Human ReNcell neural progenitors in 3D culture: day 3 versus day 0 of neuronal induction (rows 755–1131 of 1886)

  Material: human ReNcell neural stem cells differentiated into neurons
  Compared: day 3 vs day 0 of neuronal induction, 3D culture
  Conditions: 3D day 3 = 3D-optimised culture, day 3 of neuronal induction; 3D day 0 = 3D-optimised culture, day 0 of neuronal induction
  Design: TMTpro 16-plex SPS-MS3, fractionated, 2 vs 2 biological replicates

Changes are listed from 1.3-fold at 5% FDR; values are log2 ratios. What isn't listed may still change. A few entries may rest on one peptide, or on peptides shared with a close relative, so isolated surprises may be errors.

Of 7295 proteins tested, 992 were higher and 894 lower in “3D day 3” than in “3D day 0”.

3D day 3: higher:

| symbol | description | log2 ratio | same direction in |
| --- | --- | --- | --- |
| ARRDC1 | Arrestin domain-containing protein 1 | +0.9 | 2/2 |
| RHBDF1 | Inactive rhomboid protein 1 | +0.9 | 2/2 |
| LHPP | Phospholysine phosphohistidine inorganic pyrophosphate phosphatase | +0.9 | 2/2 |
| NAXD | ATP-dependent (S)-NAD(P)H-hydrate dehydratase | +0.9 | 2/2 |
| DCLK2 | Serine/threonine-protein kinase DCLK2 | +0.9 | 2/2 |
| GLB1L | Beta-galactosidase-1-like protein | +0.9 | 2/2 |
| CTSC | Dipeptidyl peptidase 1 | +0.9 | 2/2 |
| GPC6 | Glypican-6 | +0.9 | 2/2 |
| ARSD | Arylsulfatase D | +0.9 | 2/2 |
| AGPAT3 | 1-acyl-sn-glycerol-3-phosphate acyltransferase gamma | +0.9 | 2/2 |
| HEXA | Beta-hexosaminidase subunit alpha | +0.9 | 2/2 |
| CRB2 | Protein crumbs homolog 2 | +0.9 | 2/2 |
| NEO1 | Neogenin | +0.9 | 2/2 |
| MAGED1 | Melanoma-associated antigen D1 | +0.9 | 2/2 |
| RFX2 | DNA-binding protein RFX2 | +0.9 | 2/2 |
| GPT2 | Alanine aminotransferase 2 | +0.9 | 2/2 |
| HEXB | Beta-hexosaminidase subunit beta | +0.9 | 2/2 |
| CTSB | Cathepsin B | +0.9 | 2/2 |
| MVB12B | Multivesicular body subunit 12B | +0.8 | 2/2 |
| ZSCAN18 | Zinc finger and SCAN domain-containing protein 18 | +0.8 | 2/2 |
| ZNF608 | Zinc finger protein 608 | +0.8 | 2/2 |
| ABLIM1 | Actin-binding LIM protein 1 | +0.8 | 2/2 |
| SPTB | Spectrin beta chain, erythrocytic | +0.8 | 2/2 |
| PHKA2 | Phosphorylase b kinase regulatory subunit alpha, liver isoform | +0.8 | 2/2 |
| PLCB1 | 1-phosphatidylinositol 4,5-bisphosphate phosphodiesterase beta-1 | +0.8 | 2/2 |
| TAOK3 | Serine/threonine-protein kinase TAO3 | +0.8 | 2/2 |
| TMOD2 | Tropomodulin-2 | +0.8 | 2/2 |
| OPTN | Optineurin | +0.8 | 2/2 |
| GDAP1 | Ganglioside-induced differentiation-associated protein 1 | +0.8 | 2/2 |
| ATL1 | Atlastin-1 | +0.8 | 2/2 |
| PLSCR3 | Phospholipid scramblase 3 | +0.8 | 2/2 |
| PXMP2 | Peroxisomal membrane protein 2 | +0.8 | 2/2 |
| PRXL2A | Peroxiredoxin-like 2A | +0.8 | 2/2 |
| ID4 | DNA-binding protein inhibitor ID-4 | +0.8 | 2/2 |
| AKAP6 | A-kinase anchor protein 6 | +0.8 | 2/2 |
| CDHR1 | Cadherin-related family member 1 | +0.8 | 2/2 |
| SLC25A20 | Mitochondrial carnitine/acylcarnitine carrier protein | +0.8 | 2/2 |
| ENTPD5 | Nucleoside diphosphate phosphatase ENTPD5 | +0.8 | 2/2 |
| NFIB | Nuclear factor 1 B-type | +0.8 | 2/2 |
| EBF3 | Transcription factor COE3 | +0.8 | 2/2 |
| PCBD2 | Pterin-4-alpha-carbinolamine dehydratase 2 | +0.8 | 2/2 |
| BBS4 | BBSome complex member BBS4 | +0.8 | 2/2 |
| FUCA2 | Plasma alpha-L-fucosidase | +0.8 | 2/2 |
| BMP2K | BMP-2-inducible protein kinase | +0.8 | 2/2 |
| RNF170 | E3 ubiquitin-protein ligase RNF170 | +0.8 | 2/2 |
| TRO | Trophinin | +0.8 | 2/2 |
| NIPSNAP3A | Protein NipSnap homolog 3A | +0.8 | 2/2 |
| ARVCF | Splicing regulator ARVCF | +0.8 | 2/2 |
| TMT1A | Thiol S-methyltransferase TMT1A | +0.8 | 2/2 |
| KLHL25 | Kelch-like protein 25 | +0.8 | 2/2 |
| SBF2 | Myotubularin-related protein 13 | +0.8 | 2/2 |
| PAX6 | Paired box protein Pax-6 | +0.8 | 2/2 |
| LMBRD2 | G-protein coupled receptor-associated protein LMBRD2 | +0.8 | 2/2 |
| MMP15 | Matrix metalloproteinase-15 | +0.8 | 2/2 |
| LRRCC1 | Leucine-rich repeat and coiled-coil domain-containing protein 1 | +0.8 | 2/2 |
| SALL2 | Sal-like protein 2 | +0.8 | 2/2 |
| SCRIB | Protein scribble homolog | +0.8 | 2/2 |
| ATAT1 | Alpha-tubulin N-acetyltransferase 1 | +0.8 | 2/2 |
| FAM169A | Soluble lamin-associated protein of 75 kDa | +0.8 | 2/2 |
| TMTC2 | Protein O-mannosyl-transferase TMTC2 | +0.8 | 2/2 |
| ANKRD45 | Ankyrin repeat domain-containing protein 45 | +0.8 | 2/2 |
| DNAJB2 | DnaJ homolog subfamily B member 2 | +0.8 | 2/2 |
| FAM185A | Protein FAM185A | +0.8 | 2/2 |
| ERMP1 | Endoplasmic reticulum metallopeptidase 1 | +0.8 | 2/2 |
| NNT | NAD(P) transhydrogenase, mitochondrial | +0.8 | 2/2 |
| POU2F1 | POU domain, class 2, transcription factor 1 | +0.8 | 2/2 |
| OSBPL7 | Oxysterol-binding protein-related protein 7 | +0.8 | 2/2 |
| CEP78 | Centrosomal protein of 78 kDa | +0.8 | 2/2 |
| CARMIL1 | F-actin-uncapping protein LRRC16A | +0.8 | 2/2 |
| GUSB | Beta-glucuronidase | +0.8 | 2/2 |
| MAP1LC3B | Microtubule-associated protein 1 light chain 3 beta | +0.8 | 2/2 |
| DIP2C | Disco-interacting protein 2 homolog C | +0.8 | 2/2 |
| PCDH18 | Protocadherin-18 | +0.8 | 2/2 |
| ACSF2 | Medium-chain acyl-CoA ligase ACSF2, mitochondrial | +0.8 | 2/2 |
| DNAJC5 | DnaJ homolog subfamily C member 5 | +0.8 | 2/2 |
| ACP2 | Lysosomal acid phosphatase | +0.8 | 2/2 |
| DNAH8 | Dynein axonemal heavy chain 8 | +0.8 | 2/2 |
| IRF4 | Interferon regulatory factor 4 | +0.8 | 2/2 |
| COL6A3 | Collagen alpha-3(VI) chain | +0.8 | 2/2 |
| NADK2 | NAD kinase 2, mitochondrial | +0.8 | 2/2 |
| TPM1 | Tropomyosin alpha-1 chain | +0.8 | 2/2 |
| MTM1 | Myotubularin | +0.8 | 2/2 |
| GDPD1 | Lysophospholipase D GDPD1 | +0.8 | 2/2 |
| LRRC57 | Leucine-rich repeat-containing protein 57 | +0.8 | 2/2 |
| IGSF3 | Immunoglobulin superfamily member 3 | +0.8 | 2/2 |
| LAMA4 | Laminin subunit alpha-4 | +0.8 | 2/2 |
| NEDD4L | E3 ubiquitin-protein ligase NEDD4-like | +0.8 | 2/2 |
| ACADVL | Very long-chain specific acyl-CoA dehydrogenase, mitochondrial | +0.8 | 2/2 |
| GNAZ | Guanine nucleotide-binding protein G(z) subunit alpha | +0.8 | 2/2 |
| CLIP3 | CAP-Gly domain-containing linker protein 3 | +0.8 | 2/2 |
| RAB8B | Ras-related protein Rab-8B | +0.8 | 2/2 |
| DGLUCY | D-glutamate cyclase, mitochondrial | +0.8 | 2/2 |
| MIGA1 | Mitoguardin 1 | +0.8 | 2/2 |
| MOXD1 | DBH-like monooxygenase protein 1 | +0.8 | 2/2 |
| MACIR | Macrophage immunometabolism regulator | +0.8 | 2/2 |
| TDRD7 | Tudor domain-containing protein 7 | +0.8 | 2/2 |
| HSD11B2 | 11-beta-hydroxysteroid dehydrogenase type 2 | +0.8 | 2/2 |
| FLRT3 | Leucine-rich repeat transmembrane protein FLRT3 | +0.8 | 2/2 |
| PLD2 | Phospholipase D2 | +0.8 | 2/2 |
| PLBD2 | Putative phospholipase B-like 2 | +0.8 | 2/2 |
| SMUG1 | Single-strand selective monofunctional uracil DNA glycosylase | +0.8 | 2/2 |
| GLIPR2 | Golgi-associated plant pathogenesis-related protein 1 | +0.8 | 2/2 |
| GNAI2 | Guanine nucleotide-binding protein G(i) subunit alpha-2 | +0.8 | 2/2 |
| TOM1L2 | TOM1-like protein 2 | +0.8 | 2/2 |
| IRF9 | Interferon regulatory factor 9 | +0.8 | 2/2 |
| DEPDC5 | GATOR1 complex protein DEPDC5 | +0.8 | 2/2 |
| SNX29 | Sorting nexin-29 | +0.8 | 2/2 |
| NFIX | Nuclear factor 1 X-type | +0.8 | 2/2 |
| DGUOK | Deoxyguanosine kinase, mitochondrial | +0.8 | 2/2 |
| VANGL2 | Vang-like protein 2 | +0.7 | 2/2 |
| PLXNA3 | Plexin-A3 | +0.7 | 2/2 |
| GCA | Grancalcin | +0.7 | 2/2 |
| LFNG | Beta-1,3-N-acetylglucosaminyltransferase lunatic fringe | +0.7 | 2/2 |
| SLC25A46 | Mitochondrial outer membrane protein SLC25A46 | +0.7 | 2/2 |
| SCN9A | Sodium channel protein type 9 subunit alpha | +0.7 | 2/2 |
| MAP2 | Microtubule-associated protein 2 | +0.7 | 2/2 |
| PPP1R12B | Protein phosphatase 1 regulatory subunit 12B | +0.7 | 2/2 |
| DENND5A | DENN domain-containing protein 5A | +0.7 | 2/2 |
| ACAA1 | 3-ketoacyl-CoA thiolase, peroxisomal | +0.7 | 2/2 |
| ACOT13 | Acyl-coenzyme A thioesterase 13 | +0.7 | 2/2 |
| ITPKB | Inositol-trisphosphate 3-kinase B | +0.7 | 2/2 |
| MTSS1 | Protein MTSS 1 | +0.7 | 2/2 |
| CPE | Carboxypeptidase E | +0.7 | 2/2 |
| SCARB2 | Lysosome membrane protein 2 | +0.7 | 2/2 |
| IQGAP2 | Ras GTPase-activating-like protein IQGAP2 | +0.7 | 2/2 |
| CYRIA | CYFIP-related Rac1 interactor A | +0.7 | 2/2 |
| MCCC1 | Methylcrotonoyl-CoA carboxylase subunit alpha, mitochondrial | +0.7 | 2/2 |
| SLC23A2 | Solute carrier family 23 member 2 | +0.7 | 2/2 |
| SPECC1 | Cytospin-B | +0.7 | 2/2 |
| CTSL | Procathepsin L | +0.7 | 2/2 |
| BBIP1 | BBSome-interacting protein 1 | +0.7 | 2/2 |
| C4B | Complement C4-B | +0.7 | 2/2 |
| RGS20 | Regulator of G-protein signaling 20 | +0.7 | 2/2 |
| RFTN1 | Raftlin | +0.7 | 2/2 |
| DHRS7B | Dehydrogenase/reductase SDR family member 7B | +0.7 | 2/2 |
| SFXN5 | Sideroflexin-5 | +0.7 | 2/2 |
| CD99 | CD99 antigen | +0.7 | 2/2 |
| HS6ST1 | Heparan-sulfate 6-O-sulfotransferase 1 | +0.7 | 2/2 |
| DENND2B | DENN domain-containing protein 2B | +0.7 | 2/2 |
| EEF1A2 | Elongation factor 1-alpha 2 | +0.7 | 2/2 |
| RAP2A | Ras-related protein Rap-2a | +0.7 | 2/2 |
| NIPSNAP2 | Protein NipSnap homolog 2 | +0.7 | 2/2 |
| SEPTIN5 | Septin-5 | +0.7 | 2/2 |
| DHTKD1 | 2-oxoadipate dehydrogenase complex component E1 | +0.7 | 2/2 |
| NBEA | Neurobeachin | +0.7 | 2/2 |
| NUBPL | Iron-sulfur cluster transfer protein NUBPL | +0.7 | 2/2 |
| LAMA5 | Laminin subunit alpha-5 | +0.7 | 2/2 |
| DNASE2 | Deoxyribonuclease-2-alpha | +0.7 | 2/2 |
| ANK2 | Ankyrin-2 | +0.7 | 2/2 |
| POMGNT2 | Protein O-linked-mannose beta-1,4-N-acetylglucosaminyltransferase 2 | +0.7 | 2/2 |
| RUFY3 | Protein RUFY3 | +0.7 | 2/2 |
| PPP2R5A | Serine/threonine-protein phosphatase 2A 56 kDa regulatory subunit alpha isoform | +0.7 | 2/2 |
| FMNL2 | Formin-like protein 2 | +0.7 | 2/2 |
| DDAH2 | Putative hydrolase DDAH2 | +0.7 | 2/2 |
| MARCKS | Myristoylated alanine-rich C-kinase substrate | +0.7 | 2/2 |
| HDAC5 | Histone deacetylase 5 | +0.7 | 2/2 |
| CPT2 | Carnitine O-palmitoyltransferase 2, mitochondrial | +0.7 | 2/2 |
| SELENBP1 | Methanethiol oxidase | +0.7 | 2/2 |
| ARHGEF26 | Rho guanine nucleotide exchange factor 26 | +0.7 | 2/2 |
| MOSPD2 | Motile sperm domain-containing protein 2 | +0.7 | 2/2 |
| CLDND1 | Claudin domain-containing protein 1 | +0.7 | 2/2 |
| SRGAP1 | SLIT-ROBO Rho GTPase-activating protein 1 | +0.7 | 2/2 |
| PRSS23 | Serine protease 23 | +0.7 | 2/2 |
| DACH1 | Dachshund homolog 1 | +0.7 | 2/2 |
| RRAGA | Ras-related GTP-binding protein A | +0.7 | 2/2 |
| PCSK1N | ProSAAS | +0.7 | 2/2 |
| ANKIB1 | Ankyrin repeat and IBR domain-containing protein 1 | +0.7 | 2/2 |
| SYNJ1 | Synaptojanin-1 | +0.7 | 2/2 |
| LRP1B | Low-density lipoprotein receptor-related protein 1B | +0.7 | 2/2 |
| WIPI1 | WD repeat domain phosphoinositide-interacting protein 1 | +0.7 | 2/2 |
| CCDC51 | Mitochondrial potassium channel | +0.7 | 2/2 |
| LRRC4B | Leucine-rich repeat-containing protein 4B | +0.7 | 2/2 |
| EDNRB | Endothelin receptor type B | +0.7 | 2/2 |
| TRIQK | Triple QxxK/R motif-containing protein | +0.7 | 2/2 |
| RRAS2 | Ras-related protein R-Ras2 | +0.7 | 2/2 |
| ITGB4 | Integrin beta-4 | +0.7 | 2/2 |
| C1orf21 | Uncharacterized protein C1orf21 | +0.7 | 2/2 |
| BMPER | BMP-binding endothelial regulator protein | +0.7 | 2/2 |
| BCKDHB | 2-oxoisovalerate dehydrogenase subunit beta, mitochondrial | +0.7 | 2/2 |
| PCDHB9 | Protocadherin beta-9 | +0.7 | 2/2 |
| KLC4 | Kinesin light chain 4 | +0.7 | 2/2 |
| BTBD3 | BTB/POZ domain-containing protein 3 | +0.7 | 2/2 |
| BBS7 | BBSome complex member BBS7 | +0.7 | 2/2 |
| CYB5R1 | NADH-cytochrome b5 reductase 1 | +0.7 | 2/2 |
| PTPRS | Receptor-type tyrosine-protein phosphatase S | +0.7 | 2/2 |
| TMEM19 | Transmembrane protein 19 | +0.7 | 2/2 |
| TMEM205 | Transmembrane protein 205 | +0.7 | 2/2 |
| GCAT | 2-amino-3-ketobutyrate coenzyme A ligase, mitochondrial | +0.7 | 2/2 |
| CDK14 | Cyclin-dependent kinase 14 | +0.7 | 2/2 |

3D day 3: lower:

| gene name | description | log2 ratio | same direction in |
| --- | --- | --- | --- |
| UAP1 | UDP-N-acetylhexosamine pyrophosphorylase | -0.7 | 2/2 |
| UTP18 | U3 small nucleolar RNA-associated protein 18 homolog | -0.7 | 2/2 |
| EXOSC5 | Exosome complex component RRP46 | -0.7 | 2/2 |
| SNW1 | SNW domain-containing protein 1 | -0.7 | 2/2 |
| RFC4 | Replication factor C subunit 4 | -0.7 | 2/2 |
| NCL | Nucleolin | -0.7 | 2/2 |
| ZC3H15 | Zinc finger CCCH domain-containing protein 15 | -0.7 | 2/2 |
| NDE1 | Nuclear distribution protein nudE homolog 1 | -0.7 | 2/2 |
| YRDC | Threonylcarbamoyl-AMP synthase | -0.7 | 2/2 |
| MREG | Melanoregulin | -0.7 | 2/2 |
| VRK1 | Serine/threonine-protein kinase VRK1 | -0.7 | 2/2 |
| UBAP2 | Ubiquitin-associated protein 2 | -0.7 | 2/2 |
| TSEN2 | tRNA-splicing endonuclease subunit Sen2 | -0.7 | 2/2 |
| APP | Amyloid-beta precursor protein | -0.7 | 2/2 |
| ZNF622 | Cytoplasmic 60S subunit biogenesis factor ZNF622 | -0.7 | 2/2 |
| C11orf98 | Uncharacterized protein C11orf98 | -0.7 | 2/2 |
| DNAJC24 | DnaJ homolog subfamily C member 24 | -0.7 | 2/2 |
| STEEP1 | STING ER exit protein | -0.7 | 2/2 |
| SMC4 | Structural maintenance of chromosomes protein 4 | -0.7 | 2/2 |
| DDX5 | Probable ATP-dependent RNA helicase DDX5 | -0.7 | 2/2 |
| SBNO1 | Protein strawberry notch homolog 1 | -0.7 | 2/2 |
| ANP32B | Acidic leucine-rich nuclear phosphoprotein 32 family member B | -0.7 | 2/2 |
| SMC2 | Structural maintenance of chromosomes protein 2 | -0.7 | 2/2 |
| UTP15 | U3 small nucleolar RNA-associated protein 15 homolog | -0.7 | 2/2 |
| GNL3 | Guanine nucleotide-binding protein-like 3 | -0.7 | 2/2 |
| TSEN34 | tRNA-splicing endonuclease subunit Sen34 | -0.7 | 2/2 |
| CDK2AP1 | Cyclin-dependent kinase 2-associated protein 1 | -0.7 | 2/2 |
| SMN1 | Survival motor neuron protein | -0.7 | 2/2 |
| ZNF598 | E3 ubiquitin-protein ligase ZNF598 | -0.7 | 2/2 |
| S100A4 | Protein S100-A4 | -0.7 | 2/2 |
| POLD1 | DNA polymerase delta catalytic subunit | -0.7 | 2/2 |
| FHL2 | Four and a half LIM domains protein 2 | -0.7 | 2/2 |
| DUS1L | tRNA-dihydrouridine(16/17) synthase [NAD(P)(+)]-like | -0.7 | 2/2 |
| COA5 | Cytochrome c oxidase assembly factor 5 | -0.7 | 2/2 |
| RFFL | E3 ubiquitin-protein ligase rififylin | -0.7 | 2/2 |
| TRDMT1 | tRNA (cytosine(38)-C(5))-methyltransferase | -0.7 | 2/2 |
| PYCR2 | Pyrroline-5-carboxylate reductase 2 | -0.7 | 2/2 |
| RRP1 | Ribosomal RNA processing protein 1 homolog A | -0.7 | 2/2 |
| TRMT10A | tRNA methyltransferase 10 homolog A | -0.7 | 2/2 |
| PARVB | Beta-parvin | -0.7 | 2/2 |
| CFAP298 | Cilia- and flagella-associated protein 298 | -0.7 | 2/2 |
| POLR1B | DNA-directed RNA polymerase I subunit RPA2 | -0.7 | 2/2 |
| AK6 | Adenylate kinase isoenzyme 6 | -0.7 | 2/2 |
| G3BP1 | Ras GTPase-activating protein-binding protein 1 | -0.7 | 2/2 |
| PHF14 | PHD finger protein 14 | -0.7 | 2/2 |
| EXOSC4 | Exosome complex component RRP41 | -0.7 | 2/2 |
| RBM6 | RNA-binding protein 6 | -0.7 | 2/2 |
| GPR158 | Metabotropic glycine receptor | -0.7 | 2/2 |
| PRMT1 | Protein arginine N-methyltransferase 1 | -0.7 | 2/2 |
| YBX1 | Y-box-binding protein 1 | -0.7 | 2/2 |
| POLR3D | DNA-directed RNA polymerase III subunit RPC4 | -0.7 | 2/2 |
| NGDN | Neuroguidin | -0.7 | 2/2 |
| TBL3 | Transducin beta-like protein 3 | -0.7 | 2/2 |
| BUD13 | BUD13 homolog | -0.7 | 2/2 |
| IMP3 | U3 small nucleolar ribonucleoprotein protein IMP3 | -0.7 | 2/2 |
| MDC1 | Mediator of DNA damage checkpoint protein 1 | -0.7 | 2/2 |
| CBFB | Core-binding factor subunit beta | -0.7 | 2/2 |
| RNF113A | E3 ubiquitin-protein ligase RNF113A | -0.7 | 2/2 |
| ZDHHC13 | Palmitoyltransferase ZDHHC13 | -0.7 | 2/2 |
| DPH2 | 2-(3-amino-3-carboxypropyl)histidine synthase subunit 2 | -0.7 | 2/2 |
| WAC | WW domain-containing adapter protein with coiled-coil | -0.7 | 2/2 |
| ZC3H11A | Zinc finger CCCH domain-containing protein 11A | -0.7 | 2/2 |
| POLR3F | DNA-directed RNA polymerase III subunit RPC6 | -0.7 | 2/2 |
| CPD | Carboxypeptidase D | -0.7 | 2/2 |
| CPNE5 | Copine-5 | -0.7 | 2/2 |
| RNGTT | mRNA-capping enzyme | -0.7 | 2/2 |
| TES | Testin | -0.7 | 2/2 |
| TGFBI | Transforming growth factor-beta-induced protein ig-h3 | -0.7 | 2/2 |
| ATF7IP | Activating transcription factor 7-interacting protein 1 | -0.7 | 2/2 |
| PHLDB1 | Pleckstrin homology-like domain family B member 1 | -0.7 | 2/2 |
| BMS1 | Ribosome biogenesis protein BMS1 homolog | -0.7 | 2/2 |
| GTPBP4 | GTP-binding protein 4 | -0.7 | 2/2 |
| EXOSC1 | Exosome complex component CSL4 | -0.7 | 2/2 |
| SAAL1 | Protein SAAL1 | -0.7 | 2/2 |
| GMPS | GMP synthase [glutamine-hydrolyzing] | -0.7 | 2/2 |
| DCAF13 | DDB1- and CUL4-associated factor 13 | -0.7 | 2/2 |
| WDR3 | WD repeat-containing protein 3 | -0.7 | 2/2 |
| MAN2A1 | Alpha-mannosidase 2 | -0.7 | 2/2 |
| PWP1 | Periodic tryptophan protein 1 homolog | -0.7 | 2/2 |
| TRIO | Triple functional domain protein | -0.7 | 2/2 |
| MSH6 | DNA mismatch repair protein Msh6 | -0.7 | 2/2 |
| NOL6 | Nucleolar protein 6 | -0.7 | 2/2 |
| CNN2 | Calponin-2 | -0.7 | 2/2 |
| SUZ12 | Polycomb protein SUZ12 | -0.7 | 2/2 |
| IPO4 | Importin-4 | -0.7 | 2/2 |
| MZT2A | Mitotic-spindle organizing protein 2A | -0.7 | 2/2 |
| SMARCC1 | SWI/SNF complex subunit SMARCC1 | -0.7 | 2/2 |
| NT5DC3 | 5'-nucleotidase domain-containing protein 3 | -0.7 | 2/2 |
| MPHOSPH6 | M-phase phosphoprotein 6 | -0.7 | 2/2 |
| TBC1D4 | TBC1 domain family member 4 | -0.7 | 2/2 |
| RPP21 | Ribonuclease P protein subunit p21 | -0.7 | 2/2 |
| DDX50 | ATP-dependent RNA helicase DDX50 | -0.7 | 2/2 |
| AHCTF1 | Protein ELYS | -0.7 | 2/2 |
| C2CD2 | C2 domain-containing protein 2 | -0.7 | 2/2 |
| NSUN5 | 28S rRNA (cytosine-C(5))-methyltransferase | -0.7 | 2/2 |
| SDHAF3 | Succinate dehydrogenase assembly factor 3, mitochondrial | -0.7 | 2/2 |
| SHC1 | SHC-transforming protein 1 | -0.7 | 2/2 |
| TXNL4A | Thioredoxin-like protein 4A | -0.7 | 2/2 |
| CCDC12 | Coiled-coil domain-containing protein 12 | -0.7 | 2/2 |
| GATAD2A | Transcriptional repressor p66-alpha | -0.7 | 2/2 |
| RPP40 | Ribonuclease P protein subunit p40 | -0.7 | 2/2 |
| UTP11 | Probable U3 small nucleolar RNA-associated protein 11 | -0.7 | 2/2 |
| INO80E | INO80 complex subunit E | -0.7 | 2/2 |
| RASSF8 | Ras association domain-containing protein 8 | -0.7 | 2/2 |
| EBNA1BP2 | Probable rRNA-processing protein EBP2 | -0.7 | 2/2 |
| ZNF106 | Zinc finger protein 106 | -0.7 | 2/2 |
| ZBED4 | Zinc finger BED domain-containing protein 4 | -0.7 | 2/2 |
| LRWD1 | Leucine-rich repeat and WD repeat-containing protein 1 | -0.6 | 2/2 |
| ANPEP | Aminopeptidase N | -0.6 | 2/2 |
| WDR36 | WD repeat-containing protein 36 | -0.6 | 2/2 |
| DDX56 | Probable ATP-dependent RNA helicase DDX56 | -0.6 | 2/2 |
| NPM1 | Nucleophosmin | -0.6 | 2/2 |
| DUS3L | tRNA-dihydrouridine(47) synthase [NAD(P)(+)]-like | -0.6 | 2/2 |
| UTP20 | Small subunit processome component 20 homolog | -0.6 | 2/2 |
| CLSTN1 | Calsyntenin-1 | -0.6 | 2/2 |
| BRD9 | Bromodomain-containing protein 9 | -0.6 | 2/2 |
| CRIPT | Cysteine-rich PDZ-binding protein | -0.6 | 2/2 |
| MTHFD1L | Monofunctional C1-tetrahydrofolate synthase, mitochondrial | -0.6 | 2/2 |
| ZFAND5 | AN1-type zinc finger protein 5 | -0.6 | 2/2 |
| DDX28 | Probable ATP-dependent RNA helicase DDX28 | -0.6 | 2/2 |
| TMF1 | TATA element modulatory factor | -0.6 | 2/2 |
| WDR75 | WD repeat-containing protein 75 | -0.6 | 2/2 |
| CDK2 | Cyclin-dependent kinase 2 | -0.6 | 2/2 |
| POLR3E | DNA-directed RNA polymerase III subunit RPC5 | -0.6 | 2/2 |
| EIF4H | Eukaryotic translation initiation factor 4H | -0.6 | 2/2 |
| BIN1 | Myc box-dependent-interacting protein 1 | -0.6 | 2/2 |
| EIF4B | Eukaryotic translation initiation factor 4B | -0.6 | 2/2 |
| PSME4 | Proteasome activator complex subunit 4 | -0.6 | 2/2 |
| BOD1L1 | Biorientation of chromosomes in cell division protein 1-like 1 | -0.6 | 2/2 |
| PNO1 | RNA-binding protein PNO1 | -0.6 | 2/2 |
| KIF4A | Chromosome-associated kinesin KIF4A | -0.6 | 2/2 |
| EXOSC2 | Exosome complex component RRP4 | -0.6 | 2/2 |
| POLD2 | DNA polymerase delta subunit 2 | -0.6 | 2/2 |
| ATR | Serine/threonine-protein kinase ATR | -0.6 | 2/2 |
| SHCBP1 | SHC SH2 domain-binding protein 1 | -0.6 | 2/2 |
| HMGCR | 3-hydroxy-3-methylglutaryl-coenzyme A reductase | -0.6 | 2/2 |
| SUPT16H | FACT complex subunit SPT16 | -0.6 | 2/2 |
| GALNT1 | Polypeptide N-acetylgalactosaminyltransferase 1 | -0.6 | 2/2 |
| ETNK1 | Ethanolamine kinase 1 | -0.6 | 2/2 |
| GRAMD1A | Protein Aster-A | -0.6 | 2/2 |
| SQSTM1 | Sequestosome-1 | -0.6 | 2/2 |
| NFIC | Nuclear factor 1 C-type | -0.6 | 2/2 |
| SYNGR2 | Synaptogyrin-2 | -0.6 | 2/2 |
| POLR1F | DNA-directed RNA polymerase I subunit RPA43 | -0.6 | 2/2 |
| MED15 | Mediator of RNA polymerase II transcription subunit 15 | -0.6 | 2/2 |
| PANK3 | Pantothenate kinase 3 | -0.6 | 2/2 |
| NFATC2IP | NFATC2-interacting protein | -0.6 | 2/2 |
| QSOX2 | Sulfhydryl oxidase 2 | -0.6 | 2/2 |
| SOX9 | Transcription factor SOX-9 | -0.6 | 2/2 |
| PLK1 | Serine/threonine-protein kinase PLK1 | -0.6 | 2/2 |
| IMPDH1 | Inosine-5'-monophosphate dehydrogenase 1 | -0.6 | 2/2 |
| ERCC6L | DNA excision repair protein ERCC-6-like | -0.6 | 2/2 |
| POLR2E | DNA-directed RNA polymerases I, II, and III subunit RPABC1 | -0.6 | 2/2 |
| EIF1AD | Probable RNA-binding protein EIF1AD | -0.6 | 2/2 |
| FRA10AC1 | Protein FRA10AC1 | -0.6 | 2/2 |
| LGALSL | Galectin-related protein | -0.6 | 2/2 |
| CACTIN | Splicing factor Cactin | -0.6 | 2/2 |
| NOC2L | Nucleolar complex protein 2 homolog | -0.6 | 2/2 |
| GPBP1L1 | Vasculin-like protein 1 | -0.6 | 2/2 |
| WDR46 | WD repeat-containing protein 46 | -0.6 | 2/2 |
| FTSJ3 | pre-rRNA 2'-O-ribose RNA methyltransferase FTSJ3 | -0.6 | 2/2 |
| SF1 | Splicing factor 1 | -0.6 | 2/2 |
| PABPC1 | Polyadenylate-binding protein 1 | -0.6 | 2/2 |
| POLR2G | DNA-directed RNA polymerase II subunit RPB7 | -0.6 | 2/2 |
| MORC2 | ATPase MORC2 | -0.6 | 2/2 |
| TRIP13 | Pachytene checkpoint protein 2 homolog | -0.6 | 2/2 |
| PRRC1 | Protein PRRC1 | -0.6 | 2/2 |
| UBE2I | SUMO-conjugating enzyme UBC9 | -0.6 | 2/2 |
| TBL1XR1 | F-box-like/WD repeat-containing protein TBL1XR1 | -0.6 | 2/2 |
| CDK10 | Cyclin-dependent kinase 10 | -0.6 | 2/2 |
| SRFBP1 | Serum response factor-binding protein 1 | -0.6 | 2/2 |
| POLR3A | DNA-directed RNA polymerase III subunit RPC1 | -0.6 | 2/2 |
| SAP30 | Histone deacetylase complex subunit SAP30 | -0.6 | 2/2 |
| RIOK2 | Serine/threonine-protein kinase RIO2 | -0.6 | 2/2 |
| RRN3 | RNA polymerase I-specific transcription initiation factor RRN3 | -0.6 | 2/2 |
| CHEK2 | Serine/threonine-protein kinase Chk2 | -0.6 | 2/2 |
| DAXX | Death domain-associated protein 6 | -0.6 | 2/2 |
| DHCR24 | Delta(24)-sterol reductase | -0.6 | 2/2 |
| EIF4A1 | Eukaryotic initiation factor 4A-I | -0.6 | 2/2 |
| KCTD10 | BTB/POZ domain-containing adapter for CUL3-mediated RhoA degradation protein 3 | -0.6 | 2/2 |
| TNFAIP2 | Tumor necrosis factor alpha-induced protein 2 | -0.6 | 2/2 |
| NUS1 | Dehydrodolichyl diphosphate synthase complex subunit NUS1 | -0.6 | 2/2 |
| C9orf40 | Uncharacterized protein C9orf40 | -0.6 | 2/2 |
| METTL15 | 12S rRNA N(4)-cytidine methyltransferase METTL15 | -0.6 | 2/2 |
| FIP1L1 | Pre-mRNA 3'-end-processing factor FIP1 | -0.6 | 2/2 |
| SSRP1 | FACT complex subunit SSRP1 | -0.6 | 2/2 |
| OBSL1 | Obscurin-like protein 1 | -0.6 | 2/2 |
| SH3KBP1 | SH3 domain-containing kinase-binding protein 1 | -0.6 | 2/2 |